At3g11710 (Lysine--tRNA ligase, cytoplasmic), Arabidopsis thaliana

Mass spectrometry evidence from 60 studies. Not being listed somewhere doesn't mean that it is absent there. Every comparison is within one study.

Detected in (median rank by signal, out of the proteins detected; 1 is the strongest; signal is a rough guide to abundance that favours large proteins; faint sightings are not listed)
cell suspension culture  #160 of 4800 (1 study)
mature pollen  #260 of 3700 (1 study)
root  #340 of 5700 (6 studies, 15 to 1100)
cultured cells  #370 of 3500 (3 studies, 190 to 410)
leaf epidermis  #560 of 3700 (1 study)
embryo  #430 of 1900 (1 study)
leaf epidermis (Arabidopsis thaliana with Fusarium graminearum)  #610 of 3600 (1 study)
seed  #700 of 4600 (2 studies, 570 to 830)
seedling  #650 of 3900 (20 studies, middle half 530 to 780)
shoot  #710 of 4400 (5 studies, 280 to 1300)
rosette  #760 of 3100 (4 studies, 400 to 920)
leaf  #720 of 2500 (13 studies, middle half 480 to 860)
whole plant  #1100 of 4600 (5 studies, 420 to 1700)
dry seed  #890 of 2800 (1 study)
seedling (Arabidopsis thaliana with Actinacidiphila bryophytorum)  #1100 of 2400 (1 study)
seedling (Arabidopsis thaliana with Actinacidiphila cocklensis)  #1100 of 2400 (1 study)

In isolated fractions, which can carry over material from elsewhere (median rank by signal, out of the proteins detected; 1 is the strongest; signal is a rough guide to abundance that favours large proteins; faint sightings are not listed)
cell suspension culture, soluble fraction  #210 of 6000 (1 study)
leaf, ammonium sulfate fraction  #360 of 1300 (1 study)
leaf, cell wall  #620 of 2300 (1 study)
seed, monosomes  #1200 of 6300 (1 study)
seed, polysomes  #1300 of 5300 (1 study)

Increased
rosette leaves of hydroponically grown Arabidopsis thaliana Col-0 plants; simultaneous copper and iron deficiency vs control: 1.7-fold (n=4)

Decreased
Arabidopsis thaliana Col-0 plants; carbon starvation vs control with carbon: 2-fold (n=4)
Arabidopsis thaliana Col-0 plants; nitrogen starvation vs control with nitrogen: 7.2-fold (n=4)
Arabidopsis thaliana plants; carbon starvation vs control with carbon, in atg5 knockout: 2-fold (n=4)
Arabidopsis thaliana plants; nitrogen starvation vs control with nitrogen, in atg5 knockout: 6.9-fold (n=4); this study has 4 more such comparisons